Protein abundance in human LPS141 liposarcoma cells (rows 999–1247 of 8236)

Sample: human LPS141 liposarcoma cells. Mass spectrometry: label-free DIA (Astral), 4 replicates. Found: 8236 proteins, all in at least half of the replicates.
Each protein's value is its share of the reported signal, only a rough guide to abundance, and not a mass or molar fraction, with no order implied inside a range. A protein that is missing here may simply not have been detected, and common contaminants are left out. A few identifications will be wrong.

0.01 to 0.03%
- ACAA2 3-ketoacyl-CoA thiolase, mitochondrial
- ACAT2 Acetyl-CoA acetyltransferase, cytosolic
- ACO2 Aconitate hydratase, mitochondrial
- ACSL3 Fatty acid CoA ligase Acsl3
- ACTL6A Actin-like protein 6A
- ADK Adenosine kinase
- ADRM1 Proteasomal ubiquitin receptor ADRM1
- AIFM1 Apoptosis-inducing factor 1, mitochondrial
- AK2 Adenylate kinase 2, mitochondrial
- AKR7A2 Aflatoxin B1 aldehyde reductase member 2
- ALDH18A1 Delta-1-pyrroline-5-carboxylate synthase
- ALDH7A1 Alpha-aminoadipic semialdehyde dehydrogenase
- ANXA11 Annexin A11
- ANXA3 Annexin A3
- AP1G1 AP-1 complex subunit gamma-1
- AP1M1 AP-1 complex subunit mu-1
- AP2A1 AP-2 complex subunit alpha-1
- AP2S1 AP-2 complex subunit sigma
- APEH Acylamino-acid-releasing enzyme
- ARF6 ADP-ribosylation factor 6
- ARHGAP1 Rho GTPase-activating protein 1
- ARL1 ADP-ribosylation factor-like protein 1
- ARL6IP5 PRA1 family protein 3
- ARL8B/ARL8A ADP-ribosylation factor-like protein 8B
- ASPH Aspartyl/asparaginyl beta-hydroxylase
- ATAD3A ATPase family AAA domain-containing protein 3A
- ATP5PD ATP synthase peripheral stalk subunit d, mitochondrial
- ATP6V1G1 V-type proton ATPase subunit G 1
- ATXN2L Ataxin-2-like protein
- BAX Apoptosis regulator BAX
- BCAT1 Branched-chain-amino-acid aminotransferase, cytosolic
- BCLAF1 Bcl-2-associated transcription factor 1
- BLMH Bleomycin hydrolase
- BOP1 Ribosome biogenesis protein BOP1
- CAD Multifunctional protein CAD
- CALB2 Calretinin
- CAPN2 Calpain-2 catalytic subunit
- CARD16 Caspase recruitment domain-containing protein 16
- CARS1 Cysteine--tRNA ligase, cytoplasmic
- CASP3 Caspase-3
- CBFB Core-binding factor subunit beta
- CCDC47 PAT complex subunit CCDC47
- CD47 Leukocyte surface antigen CD47
- CD9 CD9 antigen
- CDK6 Cyclin-dependent kinase 6
- CHD4 Chromodomain-helicase-DNA-binding protein 4
- CHMP4B Charged multivesicular body protein 4b
- CHMP5 Charged multivesicular body protein 5
- CHORDC1 Cysteine and histidine-rich domain-containing protein 1
- CKB Creatine kinase B-type
- CMPK1 UMP-CMP kinase
- CNDP2 Cytosolic non-specific dipeptidase
- COL1A1 Collagen alpha-1(I) chain
- COL6A3 Collagen alpha-3(VI) chain
- COPS2 COP9 signalosome complex subunit 2
- COPS4 COP9 signalosome complex subunit 4
- COPS5 COP9 signalosome complex subunit 5
- COX5A Cytochrome c oxidase subunit 5A, mitochondrial
- CPNE1 Copine-1
- CRACD Capping protein-inhibiting regulator of actin dynamics
- CRTAP Cartilage-associated protein
- CSNK2A3/CSNK2A1 Casein kinase II subunit alpha 3
- CUL3 Cullin-3
- DAD1 Dolichyl-diphosphooligosaccharide--protein glycosyltransferase subunit DAD1
- DCTN1 Dynactin subunit 1
- DDX27 Probable ATP-dependent RNA helicase DDX27
- DDX47 Probable ATP-dependent RNA helicase DDX47
- DDX6 Probable ATP-dependent RNA helicase DDX6
- DECR1 2,4-dienoyl-CoA reductase [(3E)-enoyl-CoA-producing], mitochondrial
- DIAPH1 Protein diaphanous homolog 1
- DLAT Dihydrolipoyllysine-residue acetyltransferase component of pyruvate dehydrogenase complex, mitochondrial
- DLD Dihydrolipoyl dehydrogenase, mitochondrial
- DNAJB11 DnaJ homolog subfamily B member 11
- DNAJC7 DnaJ homolog subfamily C member 7
- DNM2 Dynamin-2
- DPP3 Dipeptidyl peptidase 3
- DRAP1 Dr1-associated corepressor
- DUSP3 Dual specificity protein phosphatase 3
- ECH1 Delta(3,5)-Delta(2,4)-dienoyl-CoA isomerase, mitochondrial
- EEF1E1 Eukaryotic translation elongation factor 1 epsilon-1
- EIF2A Eukaryotic translation initiation factor 2A
- EIF3K Eukaryotic translation initiation factor 3 subunit K
- EIF3M Eukaryotic translation initiation factor 3 subunit M
- EIF5B Eukaryotic translation initiation factor 5B
- EMD Emerin
- ENSA Alpha-endosulfine
- EPB41L2 Band 4.1-like protein 2
- EPHA2 Ephrin type-A receptor 2
- ERO1A ERO1-like protein alpha
- ERP44 Endoplasmic reticulum resident protein 44
- FAF1 FAS-associated factor 1
- FAF2 FAS-associated factor 2
- FERMT2 Fermitin family homolog 2
- FKBP10 Peptidyl-prolyl cis-trans isomerase FKBP10
- FTSJ3 pre-rRNA 2'-O-ribose RNA methyltransferase FTSJ3
- G6PD Glucose-6-phosphate 1-dehydrogenase
- GAR1 H/ACA ribonucleoprotein complex subunit 1
- GCLM Glutamate--cysteine ligase regulatory subunit
- GET3 ATPase GET3
- GNAI3 Guanine nucleotide-binding protein G(i) subunit alpha-3
- GNAS Guanine nucleotide-binding protein G(s) subunit alpha isoforms XLas
- GNB2 Guanine nucleotide-binding protein G(I)/G(S)/G(T) subunit beta-2
- GNL3L Guanine nucleotide-binding protein-like 3-like protein
- GORASP2 Golgi reassembly-stacking protein 2
- GRB2 Growth factor receptor-bound protein 2
- GSR Glutathione reductase, mitochondrial
- GYG1 Glycogenin-1
- HACD3 Very-long-chain (3R)-3-hydroxyacyl-CoA dehydratase 3
- HAT1 Histone acetyltransferase type B catalytic subunit
- HDAC1 Histone deacetylase 1
- HDAC2 Histone deacetylase 2
- HEBP1 Heme-binding protein 1
- HNRNPUL1 Heterogeneous nuclear ribonucleoprotein U-like protein 1
- HSD17B4 Peroxisomal multifunctional enzyme type 2
- HSPBP1 Hsp70-binding protein 1
- IGF2BP2 Insulin-like growth factor 2 mRNA-binding protein 2
- JAGN1 Protein jagunal homolog 1
- JPT1 Jupiter microtubule associated homolog 1
- JPT2 Jupiter microtubule associated homolog 2
- KLC1 Kinesin light chain 1
- LAMB1 Laminin subunit beta-1
- LAP3 Cytosol aminopeptidase
- LBR Delta(14)-sterol reductase LBR
- M6PR Cation-dependent mannose-6-phosphate receptor
- MACROH2A2 Core histone macro-H2A.2
- MAD2L1 Mitotic spindle assembly checkpoint protein MAD2A
- MCTS1/MCTS2 Malignant T-cell-amplified sequence 1
- ME1 NADP-dependent malic enzyme
- METAP2 Methionine aminopeptidase 2
- MOB1A/MOB1B MOB kinase activator 1A
- MRPL11 Large ribosomal subunit protein uL11m
- MT2A/MT1E/MT1G/… Metallothionein-2
- MTCH2 Mitochondrial carrier homolog 2
- MTHFD2 Bifunctional methylenetetrahydrofolate dehydrogenase/cyclohydrolase, mitochondrial
- MYG1 MYG1 exonuclease
- NAA50 N-alpha-acetyltransferase 50
- NAPA Alpha-soluble NSF attachment protein
- NCBP1 Nuclear cap-binding protein subunit 1
- NES Nestin
- NNT NAD(P) transhydrogenase, mitochondrial
- NOP58 Nucleolar protein 58
- NPLOC4 Nuclear protein localization protein 4 homolog
- NRDC Nardilysin
- NSA2 Ribosome biogenesis protein NSA2 homolog
- NSFL1C NSFL1 cofactor p47
- NUDCD1 NudC domain-containing protein 1
- NUP155 Nuclear pore complex protein Nup155
- NUTF2 Nuclear transport factor 2
- OS9 Protein OS-9
- PAFAH1B3 Platelet-activating factor acetylhydrolase IB subunit alpha1
- PALLD Palladin
- PALM2AKAP2 PALM2-AKAP2 fusion protein
- PDAP1 28 kDa heat- and acid-stable phosphoprotein
- PDCD10 Programmed cell death protein 10
- PDCD5 Programmed cell death protein 5
- PDLIM7 PDZ and LIM domain protein 7
- PFAS Phosphoribosylformylglycinamidine synthase
- PFN3 Profilin-3
- PGM1 Phosphoglucomutase-1
- PHF6 PHD finger protein 6
- PIN1 Peptidyl-prolyl cis-trans isomerase NIMA-interacting 1
- PITPNA Phosphatidylinositol transfer protein alpha isoform
- POLR3A DNA-directed RNA polymerase III subunit RPC1
- PPID Peptidyl-prolyl cis-trans isomerase D
- PPIF Peptidyl-prolyl cis-trans isomerase F, mitochondrial
- PPP1R12A Protein phosphatase 1 regulatory subunit 12A
- PPP3CA Protein phosphatase 3 catalytic subunit alpha
- PPP6C Serine/threonine-protein phosphatase 6 catalytic subunit
- PRMT5 Protein arginine N-methyltransferase 5
- PRPF6 Pre-mRNA-processing factor 6
- PTPN1 Tyrosine-protein phosphatase non-receptor type 1
- QKI KH domain-containing RNA-binding protein QKI
- RAB1B/RAB1C Ras-related protein Rab-1B
- RAB33B Ras-related protein Rab-33B
- RAB8B Ras-related protein Rab-8B
- RAD23A UV excision repair protein RAD23 homolog A
- RANBP6 Ran-binding protein 6
- RBBP4 Histone-binding protein RBBP4
- RBM25 RNA-binding protein 25
- RDH11 Retinol dehydrogenase 11
- RECQL ATP-dependent DNA helicase Q1
- RHOG Rho-related GTP-binding protein RhoG
- RPL36A Large ribosomal subunit protein eL42
- RPL7L1 Ribosomal protein uL30-like
- RPS26 Small ribosomal subunit protein eS26
- RRP12 RRP12-like protein
- RRP9 U3 small nucleolar RNA-interacting protein 2
- RRS1 Ribosome biogenesis regulatory protein homolog
- RTRAF RNA transcription, translation and transport factor protein
- S100A11 Protein S100-A11
- S100A13 Protein S100-A13
- SAR1B Small COPII coat GTPase SAR1B
- SDCBP Syntenin-1
- SDHB Succinate dehydrogenase [ubiquinone] iron-sulfur subunit, mitochondrial
- SEC11A Signal peptidase complex catalytic subunit SEC11A
- SEC24C Protein transport protein Sec24C
- SEC31A Protein transport protein Sec31A
- SF1 Splicing factor 1
- SFSWAP Splicing factor, suppressor of white-apricot homolog
- SMARCC1 SWI/SNF complex subunit SMARCC1
- SMC1A Structural maintenance of chromosomes protein 1A
- SMC2 Structural maintenance of chromosomes protein 2
- SNAP23 Synaptosomal-associated protein 23
- SNRPC U1 small nuclear ribonucleoprotein C
- SNX12 Sorting nexin-12
- SNX2 Sorting nexin-2
- SNX5 Sorting nexin-5
- SRP54 Signal recognition particle subunit SRP54
- SRRM1 Serine/arginine repetitive matrix protein 1
- SRRM2 Serine/arginine repetitive matrix protein 2
- SRRT Serrate RNA effector molecule homolog
- SRSF9 Serine/arginine-rich splicing factor 9
- SSBP1 Single-stranded DNA-binding protein, mitochondrial
- STAT1 Signal transducer and activator of transcription 1-alpha/beta
- STOML3 Stomatin-like protein 3
- SUN2 SUN domain-containing protein 2
- SYNM Synemin
- TBRG4 FAST kinase domain-containing protein 4
- TERF2IP Telomeric repeat-binding factor 2-interacting protein 1
- TFRC Transferrin receptor protein 1
- TGM2 Protein-glutamine gamma-glutamyltransferase 2
- TIAL1 Nucleolysin TIAR
- TIMM44 Mitochondrial import inner membrane translocase subunit TIM44
- TIPRL TIP41-like protein
- TK1 Thymidine kinase, cytosolic
- TMED9 Transmembrane emp24 domain-containing protein 9
- TOMM34 Mitochondrial import receptor subunit TOM34
- TPP2 Tripeptidyl-peptidase 2
- TPPP Tubulin polymerization-promoting protein
- TRIP13 Pachytene checkpoint protein 2 homolog
- TSPAN3 Tetraspanin-3
- TUBB4A/TUBB/TUBB4B/… Tubulin beta-4A chain
- TWF1 Twinfilin-1
- UBA2 SUMO-activating enzyme subunit 2
- UBAP2L Ubiquitin-associated protein 2-like
- UBE2Z Ubiquitin-conjugating enzyme E2 Z
- UBXN1 UBX domain-containing protein 1
- UFD1 Ubiquitin recognition factor in ER-associated degradation protein 1
- UGDH UDP-glucose 6-dehydrogenase
- UPF1 Regulator of nonsense transcripts 1
- UQCRB Cytochrome b-c1 complex subunit 7
- UQCRFS1/UQCRFS1P1 Cytochrome b-c1 complex subunit Rieske, mitochondrial
- USP7 Ubiquitin carboxyl-terminal hydrolase 7
- VPS35 Vacuolar protein sorting-associated protein 35
- WASHC4 WASH complex subunit 4
- WBP11 WW domain-binding protein 11
- WDR12 Ribosome biogenesis protein WDR12
- YKT6 Synaptobrevin homolog YKT6
- ZMPSTE24 CAAX prenyl protease 1 homolog